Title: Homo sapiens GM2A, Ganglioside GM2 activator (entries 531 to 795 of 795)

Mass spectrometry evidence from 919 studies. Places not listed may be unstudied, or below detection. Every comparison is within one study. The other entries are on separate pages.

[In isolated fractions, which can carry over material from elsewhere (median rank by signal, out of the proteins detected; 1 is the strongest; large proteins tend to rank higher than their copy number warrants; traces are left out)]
  bronchial epithelial cells, mucus [rank 340 of 4000 (1 study)]
  HCC4011 cells, culture medium [rank 160 of 850 (1 study)]
  COLO 205 cells, culture medium [rank 260 of 2200 (1 study)]
  BxPC-3 cells, culture medium [rank 290 of 2600 (1 study)]
  A549 cells, culture medium [rank 320 of 2900 (2 studies, 240 to 400)]
  cerebrospinal fluid, depleted of abundant proteins [rank 170 of 750 (3 studies, 130 to 190)]
  iPSC-derived cardiomyocytes, culture medium [rank 240 of 1500 (1 study)]
  adipocytes, culture medium [rank 240 of 1600 (1 study)]
  HEK293T cells, culture medium [rank 250 of 1600 (1 study)]
  blood plasma, depleted of abundant proteins [rank 200 of 1100 (3 studies, 120 to 700)]
  HEK293F cells, microsomes [rank 380 of 3500 (1 study)]
  MIA PaCa-2 cells, culture medium [rank 350 of 2600 (2 studies, 310 to 390)]
  Kelly cells, culture medium [rank 180 of 690 (1 study)]
  Man-13 embryonic stem cells, culture medium [rank 340 of 2300 (1 study)]
  substantia nigra, neuromelanin granules [rank 300 of 1800 (1 study)]
  PANC-1 cells, culture medium [rank 380 of 2800 (1 study)]
  K562 cells, mitochondria insoluble fraction [rank 380 of 2700 (1 study)]
  induced pluripotent stem cells, culture medium [rank 300 of 1600 (1 study)]
  HaCaT cells, culture medium [rank 200 of 660 (1 study)]
  MDA-MB-468 cells, culture medium [rank 380 of 2400 (1 study)]
  A431 cells, culture medium [rank 270 of 1100 (1 study)]
  circulating angiogenic cells, culture medium [rank 280 of 1100 (1 study)]
  HCT116 cells, culture medium [rank 420 of 2400 (1 study)]
  HT-29 cells, culture medium [rank 420 of 2200 (1 study)]
  SW480 cells, culture medium [rank 550 of 3700 (2 studies, 370 to 730)]
  LoVo cells, culture medium [rank 440 of 2100 (1 study)]
  LS1034 cells, culture medium [rank 740 of 5700 (1 study)]
  K562 cells, mitochondria soluble fraction [rank 460 of 2200 (1 study)]
  16HBE14o- cells, extracellular vesicles [rank 340 of 1200 (1 study)]
  pancreatic stellate cells, culture medium [rank 330 of 1100 (1 study)]
  bronchoalveolar lavage fluid, depleted of abundant proteins [rank 470 of 1700 (1 study)]
  HNSCC cell lines, culture medium [rank 650 of 3000 (1 study)]
  KM12L4a cells, culture medium [rank 640 of 2700 (1 study)]
  pancreatic cancer cell lines, culture medium [rank 800 of 4100 (1 study)]
  mesenchymal stromal cells, extracellular vesicles [rank 580 of 2200 (1 study)]
  glioblastoma cells, culture medium [rank 620 of 2400 (1 study)]
  engineered vascular tissue, soluble extract [rank 1200 of 8100 (1 study)]
  IMR-90 cells, soluble fraction [rank 1200 of 7100 (1 study)]
  MDA-MB-231 cells, culture medium [rank 730 of 2700 (3 studies, 480 to 770)]
  iPSC-derived astrocytes, culture medium [rank 800 of 3100 (1 study)]
  HEK293T cells, extracellular vesicles [rank 720 of 2500 (1 study)]
  MCF7 cells, extracellular vesicles [rank 760 of 2600 (1 study)]
  A549 cells, late endosomes (Homo sapiens with Influenza A virus) [rank 1300 of 7200 (1 study)]
  HEK293F cells, cytoplasm [rank 1200 of 5700 (1 study)]
  metastatic melanoma tissue, extracellular vesicles [rank 1200 of 6000 (1 study)]
  NB-EBC1 cells, plasma membrane [rank 1100 of 5000 (1 study)]
  HUVEC, culture medium [rank 890 of 3100 (1 study)]
  lung cancer cell lines, culture medium [rank 1000 of 4100 (1 study)]
  ASC52telo cells, extracellular vesicles [rank 1100 of 3700 (1 study)]
  U2OS cells, mitochondrial membranes [rank 1100 of 3600 (1 study)]
  K562 cells, lysosomes [rank 1100 of 3700 (1 study)]
  colorectal cancer cell lines, culture medium [rank 1200 of 4100 (1 study)]
  retina, RIPA buffer extract [rank 1300 of 4600 (1 study)]
  spinal cord, synaptoneurosomes [rank 1600 of 5500 (1 study)]

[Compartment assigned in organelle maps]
  lysosome [Flp-In 293 cells, MRC-5 cells, fibroblasts, HFFF2 cells, U2OS cells, HEK293 cells, SGBS preadipocytes, iNeurons, CFBE41o- cells, A549 cells]

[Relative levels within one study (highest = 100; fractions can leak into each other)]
  breast cancer cell lines 100, skin cancer cell lines 92, haematopoietic and lymphoid cancer cell lines 89, upper aerodigestive tract cancer cell lines 84, down to kidney cancer cell lines 32
  SK-BR-3 cells 100, HCC1569 cells 78, HCC1954 cells 69, HCC70 cells 49, down to LCC2 cells 38
  HCC1419 cells 100, T47D cells 95, MDA-MB-157 cells 88, HCC1143 cells 81, down to CAL-51 cells 44
  MDA-MB-468 cells 100, SUM185PE cells 91, MDA-MB-453 cells 69, HCC1937 cells 67, down to BT-549 cells 46
  foreskin fibroblasts 100, embryoid bodies 47, induced pluripotent stem cells 39
  embryoid bodies 100, foreskin fibroblasts 42, embryonic stem cells 35
  stratum corneum 100, epidermis 45, dermis 20, subcutis 10
  MM1 cells 100, SD-1 cells 52, Mono-Mac-6 cells 49, MM6 cells 47, down to HEL92.1.7 cells 5
  SK-MEL-1 cells 100, SK-MEL-3 cells 83, G-361 cells 68, SH-4 cells 58, down to A375 cells 6
  COG-LL-355h cells 100, COG-LL-394h cells 81, MN-60 cells 69, MHH-CALL-2 cells 64, down to Jurkat cells 9
  TT cells 100, KYSE-270 cells 42, SU.86.86 cells 27, COR-L24 cells 9
  HEK293T cells 100, CAL-33 cells 64, SK-N-AS cells 50, Jurkat cells 40
  SNU-182 cells 100, HuH-6 cells 81, HLE cells 51, PLC/PRF/5 cells 38, down to Hep3B cells 6
  NCI-H2030 cells 100, A431 cells 74, SK-MEL-2 cells 42, LPS141 cells 35, down to BLM cells 10
  pancreatic cancer cell lines culture medium 100, lung cancer cell lines culture medium 78, cancer-associated fibroblasts culture medium 60, colorectal cancer cell lines culture medium 54
  PANC-1 cells 100, Panc 10.05 cells 66, AsPC-1 cells 51, SW1990 cells 42, down to MIA PaCa-2 cells 21
  LNCaP cells 100, GAMG cells 25, U2OS cells 8, K562 cells 3, down to A549 cells 1
  SNU-182 cells 100, Huh-6 cells 82, HLE cells 51, PLC/PRF/5 cells 38, down to Hep3B cells 6
  NCI-H1437 cells culture medium 100, NCI-H1975 cells culture medium 21, NCI-H23 cells culture medium 19
  NOMO-1 cells 100, MOLM-16 cells 64, K562 cells 27
  MCF10A cells 100, BT-549 cells 5, MDA-MB-231 cells 1

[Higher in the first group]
  6 Gy irradiation (48 h) vs untreated, in PBRM1 knockout cells — human 1BR3-hTERT immortalized fibroblasts — 2-fold (n=2)
  gefitinib (48 h) vs untreated, both with control siRNA — human A431 epidermoid carcinoma cells — 1.6-fold (n=3)
  actinomycin D + nutlin-3a vs untreated — human A549 lung carcinoma cells (lysate) — 5.6-fold (n=3)
  bleomycin (60 ug/mL, 72 h) vs DMSO control — human A549 lung adenocarcinoma cells — 2.2-fold (n=5)
  day 13 vs day 7 of culture, cells from healthy lungs — primary human alveolar type 2 epithelial cells cultured in decellularized human lung slices (newly synthesized proteins) — 2.6-fold (n=5)
  EBV infection (7 days) vs uninfected — primary B cells isolated from human peripheral blood and cultured — 1.3-fold (n=3)
  hESC-macrophage engraftment vs no macrophages, day 3 — engineered cardiac microtissues from human embryonic stem cell-derived cardiomyocytes and fibroblasts — 4.5-fold (n=7)
  hESC-macrophage engraftment vs no macrophages, day 14 — engineered cardiac microtissues from human embryonic stem cell-derived cardiomyocytes and fibroblasts — 2-fold (n=9)
  96 h after BCR stimulation vs before stimulation — primary chronic lymphocytic leukemia B cells from peripheral blood of patients, cultured ex vivo — 2.1-fold (n=6)
  differentiated cells vs stem cells — differentiated epithelial cells of human colon organoids grown in vitro vs stem cells of human colon organoids grown in vitro — 1.6-fold (n=3)
  p62 knockdown vs control shRNA — cultured human cancer cells carrying mutant p53 R273H — 2.1-fold (n=2)
  p53 and p62 double knockdown vs control shRNA — cultured human cancer cells carrying mutant p53 R273H — 2.2-fold (n=2)
  STM METTL3 inhibitor vs DMSO — cultured human cells — 1.4-fold (n=4)
  14 days of differentiation (PBS) vs undifferentiated — human neural stem cells differentiated in culture for 14 days vs human neural stem cells in culture — 2.2-fold (n=3)
  30 days of differentiation vs undifferentiated stem cells — human neocortex-derived neuroepithelial stem cell cultures — 3.3-fold (n=3)
  60 days of differentiation vs undifferentiated stem cells — human neocortex-derived neuroepithelial stem cell cultures — 5.5-fold (n=3)
  90 days of differentiation vs undifferentiated stem cells — human neocortex-derived neuroepithelial stem cell cultures — 7.3-fold (n=3)
  120 days of differentiation vs undifferentiated stem cells — human neocortex-derived neuroepithelial stem cell cultures — 12-fold (n=2)
  TXNIP knockout vs non-targeting control — serum-free conditioned medium (secretome) of human DLD1 colorectal cancer cells — 1.6-fold (n=3)
  embryoid body differentiation vs undifferentiated stem cells — embryoid bodies differentiated from human HS980 embryonic stem cells vs human HS980 embryonic stem cells — 2.8-fold (n=3)
  YRDC knockdown vs control knockdown, both in high threonine medium — human GSC456 glioblastoma stem cells — 1.9-fold (n=4)
  gefitinib-resistant HCC827/GR vs parental HCC827 — human HCC827 lung adenocarcinoma cells — 3.7-fold (n=3)
  MRPS27 knockout vs wild type — human HEK293 cells — 1.9-fold (n=4)
  MRPS31 knockout vs wild type — human HEK293 cells — 2-fold (n=4)
  ATPAF1, ATPAF2 and FMC1 triple knockout vs wild type — mitoplasts from human HEK293 cells — 1.6-fold (n=2)
  chronic heat stress 39 °C for 4 days vs 37 °C, wild type — human HEK293T cells — 3.1-fold (n=3)
  chronic heat stress 39 °C for 4 days vs 37 °C, Hsp90α knockout — human HEK293T cells — 2.8-fold (n=3)
  chronic heat stress 39 °C for 4 days vs 37 °C, Hsp90β knockout — human HEK293T cells — 2.3-fold (n=3)
  DMAC1 knockout vs wild type — human HEK293T cells — 1.6-fold (n=3)
  NDUFA8 knockout vs wild type — human HEK293T cells — 1.6-fold (n=3)
  14 days on 2D polystyrene vs day 0 — CD34-positive hematopoietic stem cells from mobilized peripheral blood of healthy donors, expanded in vitro — 5.4-fold (n=4)
  14 days on 3D PDMS scaffolds vs day 0 — CD34-positive hematopoietic stem cells from mobilized peripheral blood of healthy donors, expanded in vitro — 5.7-fold (n=4)
  venetoclax-azacitidine resistant subline vs parental — human HL-60 acute myeloid leukemia cells — 3.1-fold (n=4)
  sodium butyrate (0.5 mM, 5 days) vs undifferentiated — human HL-60 clone 15 cells — 2.5-fold (n=4)
  sodium butyrate plus IL-5 (5 days) vs undifferentiated — human HL-60 clone 15 cells — 2.5-fold (n=4)
  PHD2 and GSTP1 double knockout vs control — human HT29 colorectal cancer cells — 3.8-fold (n=3)
  ionizing radiation-induced senescence vs proliferating cells — human hTERT RPE-1 retinal pigment epithelial cells — 4.4-fold (n=4)
  replicative senescent vs proliferative, both ATP-supplemented — NP-40-soluble fraction of human IMR90 lung fibroblasts — 1.6-fold (n=4)
  Inflachromene (5 days) vs untreated — proliferative early-passage human IMR90 lung fibroblasts — 2.1-fold (n=3)
  induced hepatocytes vs iPSCs, both control — induced hepatocytes differentiated from human iPSCs in culture vs human induced pluripotent stem cells — 2.4-fold (n=5)
  day 1 vs day 0 of neuronal differentiation — H9 human embryonic stem cells differentiating into induced neurons by NGN2 induction — 1.5-fold (n=2)
  day 2 vs day 0 of neuronal differentiation — H9 human embryonic stem cells differentiating into induced neurons by NGN2 induction — 2.2-fold (n=2)
  day 4 vs day 0 of neuronal differentiation — H9 human embryonic stem cells differentiating into induced neurons by NGN2 induction — 2.6-fold (n=2)
  day 6 vs day 0 of neuronal differentiation — H9 human embryonic stem cells differentiating into induced neurons by NGN2 induction — 2.8-fold (n=2); this study has 3 more such comparisons
  day 7 of neuronal induction vs undifferentiated iPSCs — human iPSC-derived cells carrying doxycycline-inducible NGN2, cultured feeder-free — 1.6-fold (n=3)
  day 60 vs day 5 of maturation, cTnC D65A mutant — human iPSC-derived cardiomyocytes — 3.2-fold (n=3)
  day 17 of differentiation vs day 0 — human induced pluripotent stem cells differentiated into keratinocytes in culture — 4.6-fold (n=5)
  day 5 vs day 0 of doxycycline-induced NGN3 differentiation — human NGN3-inducible iPSC-derived neurons (NGN3m line) differentiated in culture — 2.2-fold (n=3)
  day 4 of differentiation vs day 0 iPSCs — human Ff-I01 iPSCs differentiated into hepatocyte-like cells in 2D culture — 1.5-fold (n=2)
  day 7 of differentiation vs day 0 iPSCs — human Ff-I01 iPSCs differentiated into hepatocyte-like cells in 2D culture — 1.8-fold (n=3)
  day 9 of differentiation vs day 0 iPSCs — human Ff-I01 iPSCs differentiated into hepatocyte-like cells in 2D culture — 2.7-fold (n=3)
  day 11 of differentiation vs day 0 iPSCs — human Ff-I01 iPSCs differentiated into hepatocyte-like cells in 2D culture — 3.3-fold (n=3); this study has 3 more such comparisons
  pitavastatin (24 h) vs DMSO, in BRAF-inhibitor resistant cells — human K029A melanoma cells — 1.5-fold (n=3)
  differentiation day 1 (24 h) vs proliferating myoblasts (day -1) — immortalized human KM155C25 skeletal muscle satellite cells — 1.4-fold (n=3)
  differentiation day 2 (48 h) vs proliferating myoblasts (day -1) — immortalized human KM155C25 skeletal muscle satellite cells — 1.6-fold (n=3)
  differentiation day 3 (72 h) vs proliferating myoblasts (day -1) — immortalized human KM155C25 skeletal muscle satellite cells — 1.5-fold (n=3)
  differentiation day 4 (96 h) vs proliferating myoblasts (day -1) — immortalized human KM155C25 skeletal muscle satellite cells — 1.5-fold (n=3)
  apalutamide-resistant vs parental — human LNCaP prostate cancer cells grown as 3D organoids in matrix — 2.1-fold (n=4)
  CL1-5 cell line vs CL1-0 cell line — membrane proteins from human lung adenocarcinoma cell lines — quantified only in CL1-5 (n=3)
  M1 macrophages vs monocytes — monocyte-derived myeloid cells from healthy human blood donors vs monocytes from healthy human blood donors — 13-fold (n=3)
  M2 macrophages vs monocytes — monocyte-derived myeloid cells from healthy human blood donors vs monocytes from healthy human blood donors — 7.8-fold (n=3)
  FGF2 (24 h) vs control — human MCF-7 breast cancer cells — quantified only in FGF2 24 h (n=3)
  palbociclib (7 days) vs DMSO, in serum-containing medium — human MDA-MB-231 breast cancer cells — 4.3-fold (n=2)
  palbociclib (7 days) vs DMSO, serum-free medium for the last 24 h — human MDA-MB-231 breast cancer cells — 4.1-fold (n=3)
  palbociclib (7 days) vs DMSO — serum-free culture medium of human MDA-MB-231 breast cancer cells — 1.6-fold (n=3)
  formalin-fixed paraffin-embedded vs fresh frozen preservation — WHO grade I meningioma tumour tissue from patients — 1.6-fold (n=8)
  E14 (1 µM, 18 h) vs DMSO — human MM.1S multiple myeloma cells — 1.7-fold (n=4)
  100 nM crenolanib vs DMSO control — human MOLM-14 acute myeloid leukemia cells — 1.3-fold (n=3)
  crenolanib plus HPI-1 combination vs DMSO control — human MOLM-14 acute myeloid leukemia cells — 1.4-fold (n=3)
  IGF1 supplementation vs none, day 3 of differentiation — primary human myotubes differentiated in culture from skeletal muscle myoblasts in serum-free medium — 6.9-fold (n=4)
  IGF1 supplementation vs none, day 5 of differentiation — primary human myotubes differentiated in culture from skeletal muscle myoblasts in serum-free medium — 3.8-fold (n=4)
  IGF1 supplementation vs none, day 7 of differentiation — primary human myotubes differentiated in culture from skeletal muscle myoblasts in serum-free medium — 2.5-fold (n=4)
  IGF1 supplementation vs none, day 8 of differentiation — primary human myotubes differentiated in culture from skeletal muscle myoblasts in serum-free medium — 2.3-fold (n=4); this study has 4 more such comparisons
  ALKAL2 with lorlatinib vs ALKAL2 alone, 24 h — human NB1 neuroblastoma cells — 1.7-fold (n=2)
  day 21 neural stem cells vs day 0 iPSCs — 3D neural stem cell spheroids derived from human SBAD2 iPSCs by neural induction vs human SBAD2 induced pluripotent stem cells — 1.8-fold (n=5)
  day 120 vs day 40 in hSYN1::dTomato+ neurons — hSYN1::dTomato-positive cells FACS-sorted from telencephalic organoids grown from human H9 dual reporter stem cells — 1.8-fold (n=3)
  DOT1L inhibitor plus EZH2 inhibitor vs DMSO — human OCI-Ly18 diffuse large B cell lymphoma cells — 2.7-fold (n=4)
  PRLX-93936 (500 nM, 10 h) vs DMSO — human PANC-1 pancreatic cancer cells — 1.8-fold (n=3)
  RMC-7977 (168 h) vs DMSO — human PANC-1 pancreatic cancer cells — 2.6-fold (n=3)
  sotorasib (3 days) vs DMSO — human pancreatic ductal adenocarcinoma cells — 1.8-fold (n=3)
  sotorasib (5 days) vs DMSO — human pancreatic ductal adenocarcinoma cells — 1.5-fold (n=3)
  5 uM brequinar (24 h) vs DMSO — human PaTu-8988T pancreatic cancer cells — 1.4-fold (n=3)
  day 3 vs day 0 of neuronal induction, 2D culture — human ReNcell neural stem cells differentiated into neurons — 2.9-fold (n=2)
  day 8 vs day 0 of neuronal induction, 2D culture — human ReNcell neural stem cells differentiated into neurons — 5.3-fold (n=2)
  day 18 vs day 0 of neuronal induction, 2D culture — human ReNcell neural stem cells differentiated into neurons — 13-fold (n=2)
  day 3 vs day 0 of neuronal induction, 3D culture — human ReNcell neural stem cells differentiated into neurons — 4.3-fold (n=2); this study has 2 more such comparisons
  palbociclib 6 days vs 2 days — human RPE1 cells arrested in G1 with palbociclib — 1.3-fold (n=3)
  retinoic acid (7 days) vs vehicle — human SH-SY5Y neuroblastoma cells — 2.5-fold (n=3)
  differentiated vs undifferentiated, wild type — human SH-SY5Y neuroblastoma cells — 2.5-fold (n=3)
  heterozygous USP7 knockout vs wild type, undifferentiated — human SH-SY5Y neuroblastoma cells — 1.7-fold (n=3)
  FT671 vs DMSO, undifferentiated — human SH-SY5Y neuroblastoma cells — 2.3-fold (n=3)
  retinoic acid in 10% FBS for 6 days vs undifferentiated — human SH-SY5Y neuroblastoma cells — 2.4-fold (n=3)
  retinoic acid then retinoic acid plus TPA in 10% FBS for 6 days vs undifferentiated — human SH-SY5Y neuroblastoma cells — 2.5-fold (n=3)
  retinoic acid in 3% FBS for 6 days vs undifferentiated — human SH-SY5Y neuroblastoma cells — 2.3-fold (n=3)
  differentiation for 10 days vs undifferentiated, wild type — human SH-SY5Y neuroblastoma cells — 5.6-fold (n=3)
  lesional vs normally looking skin of psoriasis patients — skin biopsies of human volunteers and psoriasis patients — 2.3-fold (n=5)
  abrocitinib 4 weeks vs before treatment, lesional skin — skin tape strips from adults with moderate-to-severe atopic dermatitis, abrocitinib arm — 2.6-fold (n=11)
  20 nm ammonium gold nanoparticles (15 µg/mL, 24 h) vs untreated — undifferentiated human THP-1 monocytic cells — 2-fold (n=3)
  MVA infection (12 h) vs mock-infected (12 h) — PMA-differentiated human THP-1 macrophages — 2.6-fold (n=2)
  MVA infection with cytosine arabinoside (12 h) vs mock-infected (12 h) — PMA-differentiated human THP-1 macrophages — 2.4-fold (n=2)
  PMA-differentiated M0 macrophages vs undifferentiated THP-1 monocytes — PMA-differentiated human THP-1 macrophages vs human THP-1 cells — 3.3-fold (n=3)
  2% DMSO vs N2B27 medium without DMSO — human naive pluripotent stem cells differentiated in 2D culture toward trophectoderm — 2.3-fold
  recipients 4 weeks after transplantation vs donors before transplantation — urine of people in living kidney transplantation — 5.7-fold (n=23)
  recipients 1 year after transplantation vs donors before transplantation — urine of people in living kidney transplantation — 6.7-fold (n=4)
  TA shRNA knockdown vs no knockdown, both with doxycycline for 9 days — human WaGa Merkel cell carcinoma cells — 2.1-fold (n=3)
  aging vs control — human WI-38 fibroblast cells — 4.7-fold

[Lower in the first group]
  22Rv1 prostate cancer cells vs benign RWPE-1 cells, both in MEM — human 22Rv1 prostate cancer cells vs human RWPE-1 benign prostate epithelial cells — 2.4-fold (n=3)
  quiescent (G0) vs cycling (G1) — human acute myeloid leukemia cells sorted by cell-cycle state — 1.5-fold (n=3)
  myelomeningocele vs healthy fetuses — amniotic fluid supernatant from human fetal pregnancies — 1.6-fold (n=18)
  activated platelet-rich plasma vs platelet-poor plasma — blood plasma fractions of elderly patients after depletion of abundant proteins — 1.8-fold (n=32)
  SARS-CoV-2 infection vs mock, both vehicle-treated — primary normal human bronchial epithelial cells (NHBE) grown in culture — 1.6-fold (n=6)
  BT-549 triple-negative breast cancer cells vs non-tumorigenic MCF-10A cells — human BT-549 breast cancer cells vs human MCF-10A breast epithelial cells — 18-fold (n=9)
  ancestral SARS-CoV-2 (3 days) vs UV-inactivated ancestral virus — human Calu-3 lung adenocarcinoma cells — 1.4-fold (n=3)
  ancestral SARS-CoV-2 (3 days) vs not infected — human Calu-3 lung adenocarcinoma cells — 1.4-fold (n=3)
  alpha variant SARS-CoV-2 (3 days) vs not infected — human Calu-3 lung adenocarcinoma cells — 1.4-fold (n=3)
  ancestral SARS-CoV-2 (7 days) vs UV-inactivated ancestral virus — human Calu-3 lung adenocarcinoma cells — 1.8-fold (n=3); this study has 2 more such comparisons
  subarachnoid hemorrhage vs control — cerebrospinal fluid from human patients — 1.9-fold (n=4)
  colorectal cancer tumor vs adjacent normal tissue — colon tissue from colorectal cancer patients — 1.5-fold (n=45)
  1% O2 vs 20% O2 for 7 days — primary human coronary artery endothelial cells cultured for 7 days — 1.8-fold (n=5)
  cysteine vs untreated — human cultured cells — 1.7-fold (n=3)
  Barrett's esophagus vs normal esophagus — esophageal biopsies from humans — 1.9-fold (n=5)
  V8 protease (24 h) vs vehicle control — culture medium of human HaCaT keratinocytes — 2.7-fold (n=5)
  EGFR L858R vs GFP, both with wild-type p53 — serum-free conditioned medium of human HBEC3-KT bronchial epithelial cells — 1.4-fold (n=3)
  EGFR L858R with dominant-negative p53 C-terminal fragment vs GFP with wild-type p53 — serum-free conditioned medium of human HBEC3-KT bronchial epithelial cells — 1.5-fold (n=3)
  10-fold excess cysteine vs complete medium (24 h) — human HEK293T cells — 1.7-fold (n=4)
  LYSET knockout vs wild type — lysosomes purified from human HEK293T cells — 2.2-fold (n=3)
  PNPLA3-I148M vs wild-type PNPLA3 — human Hep3B hepatoma cells with endogenous PNPLA3 (HiBiT-tagged) — 1.6-fold (n=8)
  PNPLA3-I148M vs wild-type PNPLA3, both treated with oleic acid for 16 h — human Hep3B hepatoma cells with endogenous PNPLA3 (HiBiT-tagged) — 1.5-fold (n=8)
  HNF4A SUMO consensus motif mutant (K365R, D367A) vs wild type, at day 9 — hepatic progenitor cells (day 9 of differentiation) derived from human embryonic stem cells — 1.7-fold (n=4)
  serum-free substitute vs fetal bovine serum at seeding, 2 weeks culture — 3D spheroids of primary human hepatocytes — 1.9-fold (n=4)
  serum-free substitute vs fetal bovine serum at seeding, 3 weeks culture — 3D spheroids of primary human hepatocytes — 1.8-fold (n=4)
  diclofenac plus interleukin-6 vs interleukin-6 alone — human HepG2 hepatoma cells — 2.2-fold (n=3)
  diclofenac vs DMSO vehicle — human HepG2 hepatoma cells — 2.5-fold (n=3)
  HCMV infection (72 h) vs mock, in ZAP knockout cells — human HFF-1 foreskin fibroblasts — 2.1-fold (n=4)
  Torin2 (24 h) vs DMSO — human HMC3 microglial cells — 1.5-fold (n=3)
  iPSC 201B7 vs parental dermal fibroblasts — human induced pluripotent stem cells 201B7 vs human dermal fibroblasts HDF1388 in culture — 2.3-fold (n=3)
  iPSC-derived endothelial cells (day 21) vs undifferentiated iPSCs — human iPSC-derived endothelial cells vs human induced pluripotent stem cells — 5.3-fold (n=3)
  passage 0 vs day 17 of differentiation — human induced pluripotent stem cells differentiated into keratinocytes in culture — 1.9-fold (n=5)
  CTL019 CAR-T cells (3 days) vs no CAR-T cells, non-targeting control — human JeKo-1 mantle cell lymphoma cells with CRISPR activation — 2-fold (n=3)
  chronic BRAF-inhibitor resistant vs parental, both DMSO-treated — human K029A melanoma cells — 6.4-fold (n=3)
  ATP6V1E1 knockdown vs non-targeting control — lysosomes isolated by Lyso-IP from human K562 CRISPRi cells (total lysosomal extract) — 5.2-fold (n=3)
  chromophobe renal cell carcinoma tumour vs adjacent healthy kidney tissue — adjacent non-tumour kidney tissue from patients with chromophobe renal cell carcinoma — 4.8-fold (n=10)
  lymphocyte-rich hepatocellular carcinoma vs adjacent normal tissue — formalin-fixed paraffin-embedded liver tissue from patients with hepatocellular carcinoma — 2.3-fold (n=13)
  large cell neuroendocrine carcinoma vs adenocarcinoma — early-stage non-small cell lung cancer tumours — 1.3-fold (n=10)
  stimulation (anti-CD3/CD28, IL-12, IL-18, 18 h) vs IL-2 only — IL-2 expanded human MAIT cells isolated from blood and cultured — 1.5-fold (n=4)
  TGF-β1 (10 days) vs untreated — human MCF10A cells — 1.4-fold (n=2)
  long-term estrogen-deprived (LTED) vs parental, both serum-starved and unstimulated — human MCF7 breast cancer cells — 2-fold (n=3)
  fixed for 24 h (1) vs fresh — single human MDA cells — 1.6-fold (n=19)
  TR-57 (150 nM, 48 h) vs DMSO vehicle — human MDA-MB-231 triple-negative breast cancer cells — 1.8-fold (n=11)
  MDA-MB-231 triple-negative breast cancer cells vs non-tumorigenic MCF-10A cells — human MDA-MB-231 breast cancer cells vs human MCF-10A breast epithelial cells — 100-fold (n=9)
  M1 polarization (LPS + IFN-gamma) vs M2 polarization (IL-4 + IL-13) — in vitro polarized macrophages derived from blood monocytes of healthy donors — 2.3-fold (n=3)
  SKAP2 knockout vs wild type — human NB4 promyelocytic leukemia cells differentiated with ATRA for 7 days — 2.6-fold (n=3)
  crenolanib vs PDGFB — conditioned medium of human pancreatic stellate cells — 1.8-fold (n=3)
  long-term zinc treatment vs untreated — human PC-3 prostate cancer cells — 1.9-fold (n=3)
  48 h after enzymatic dissociation vs undissociated monolayer — human induced pluripotent stem cell-derived retinal pigment epithelium monolayers — 2-fold (n=3)
  enlarged cells vs contact-inhibited cells, both in palbociclib for 6 days — human RPE1 cells arrested in G1 with palbociclib — 1.5-fold (n=3)
  periprosthetic joint infection vs non-infectious arthroplasty failure — sonicate fluid from arthroplasty components removed at revision surgery from people — 2.6-fold (n=24)
  SW620 vs SW480 cells — human SW620 colorectal adenocarcinoma cells vs human SW480 colorectal adenocarcinoma cells — 5.2-fold (n=3)
  temozolomide for 6 days vs untreated — human U251 glioblastoma cells under continuous temozolomide treatment — 1.7-fold (n=5)
  32 °C vs 37 °C in CPSF6 knockdown cells — human U-2 OS osteosarcoma cells — 1.5-fold (n=4)
  TNF plus Smac mimetic plus IDN-6556 (7 h) vs untreated — culture supernatant of human U937 cells — 7.3-fold (n=4)

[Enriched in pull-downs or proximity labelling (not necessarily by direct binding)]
  RP11-433J24.5 microprotein pull-down vs FLAG control — anti-FLAG pull-downs from human cells expressing FLAG-tagged constructs — quantified only in RP11-433J24.5 bait (n=3)
  GlcNAz labeling vs no GlcNAz — GlcNAz click-chemistry pull-downs from human HEK293T cells — 8.1-fold (n=3)
  TMEM192-3xHA vs TMEM192-2xFLAG IP, in parental cells — lysosome immunoprecipitations from human 293T cells expressing tagged TMEM192 — quantified only in PAR HA LysoIP (n=4)
  TMEM192-3xHA vs TMEM192-2xFLAG IP, in TECPR2 mutant cells — lysosome immunoprecipitations from human 293T cells expressing tagged TMEM192 — quantified only in MUT HA LysoIP (n=4)
  biotinylated glycoproteins vs non-biotinylated background, TECPR2 mutant cells — culture medium of human 293T cells — quantified only in MUT secretome (n=4)
  3D spheres enriched for cancer stem cells vs adherent 2D culture — primary high-grade serous ovarian cancer cells derived from patient ascites and cultured ex vivo — 5.9-fold (n=10)

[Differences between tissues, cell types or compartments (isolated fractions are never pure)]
  late vs early endosomes, infected without amphotericin B — Homo sapiens A549 cells — 6.9-fold higher (n=3)
  blood outgrowth endothelial cells vs umbilical vein endothelial cells, both untreated — Homo sapiens — 1.6-fold higher (n=3)
  density fraction 4 (endo-lysosomal-enriched EVs) vs fraction 1 (plasma membrane-enriched EVs) — extracellular vesicles isolated by density gradient from postmortem brain tissue of individuals with Alzheimer's disease — 2.2-fold lower (n=8)
  immune-enriched vs tumor-enriched cellular neighborhood — archival FFPE triple-negative breast cancer tissue, laser-microdissected cellular neighborhoods — 3.5-fold higher (n=4)
  nucleus vs cytosol, resting cells — Homo sapiens CD4+ T cells — 3.7-fold lower (n=3)
  membrane/organelle fraction vs cytosol, resting cells — Homo sapiens CD4+ T cells — 1.7-fold lower (n=3)
  isolated cerebral vessels vs bulk cortical tissue — cortical brain tissue of healthy adult humans — 3.1-fold lower (n=4)
  cultured fibroblasts vs cultured keratinocytes — Homo sapiens — 2.2-fold lower (n=5)
  fibroblasts vs iPSCs — Homo sapiens — 2.6-fold higher (n=3)
  foreskin fibroblasts vs H9 embryonic stem cells — Homo sapiens — 1.3-fold higher (n=3)
  immortalized HCMEC/D3 cells vs primary HBMVEC — Homo sapiens — 3.4-fold lower (n=3)
  nuclear fraction vs cytoplasmic fraction — Homo sapiens HEK293F cells — quantified only in cytoplasm input (n=4)
  hiPS cells vs HEK293 cells, both carrying inducible KRAB-dCas9 — Homo sapiens — 6.8-fold higher (n=3)
  neurites vs somata, wild-type ZNF804A — Homo sapiens iPSC-derived cortical neurons — 5.9-fold lower (n=5)
  left atrium vs left ventricle — human heart tissue biopsies from patients undergoing mitral valve surgery — 2.8-fold lower (n=3)
  low-density vs normal-density neutrophils, both after surgery — Homo sapiens — 2.7-fold lower (n=4)
  nucleus vs whole cell input — human neural stem cells — 2.1-fold lower (n=4)
  nucleus vs cytosol — human neural stem cells — 2.6-fold lower (n=4)
  hSYN1::dTomato+ neurons vs SOX2::EGFP+ progenitors at day 120 — Homo sapiens — 1.6-fold higher (n=3)
  PC3 vs 22RV1 cells, both vehicle controls in full medium — Homo sapiens — 2.7-fold lower (n=2)
  SCC-25 cells vs HSC-6 cells — Homo sapiens — 3.2-fold higher (n=3)
  fibroblast-like synoviocytes vs mesenchymal stromal cells — Homo sapiens — 3.9-fold higher (n=5)